Phlorizin

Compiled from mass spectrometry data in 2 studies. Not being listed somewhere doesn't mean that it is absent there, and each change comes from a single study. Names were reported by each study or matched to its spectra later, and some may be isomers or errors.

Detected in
* mother bulb (Corydalis yanhusuo)  1 study
* son bulb (Corydalis yanhusuo)  1 study
* fruit (Eriobotrya japonica)  1 study

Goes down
* maturity period vs expansion period [mother bulbs of field-grown Corydalis yanhusuo]: 1.8-fold (n=3)

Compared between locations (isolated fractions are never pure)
* son bulb vs mother bulb, expansion period [Corydalis yanhusuo]: 1.9-fold lower (n=3)